FAAH (Amidase domain-containing protein), Gallus gallus

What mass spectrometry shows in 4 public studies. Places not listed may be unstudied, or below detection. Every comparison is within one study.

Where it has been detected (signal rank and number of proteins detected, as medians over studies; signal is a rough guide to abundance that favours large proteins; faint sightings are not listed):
  liver; #860 of 5300 (1 study)
  brain; #2700 of 6300 (1 study)
  bursa of Fabricius (Gallus gallus with Reticuloendotheliosis virus); #2800 of 5600 (1 study)

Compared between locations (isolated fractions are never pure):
  Gallus gallus embryo cells | migrasomes (trypsin) vs cell body | 3.4× higher (n=2)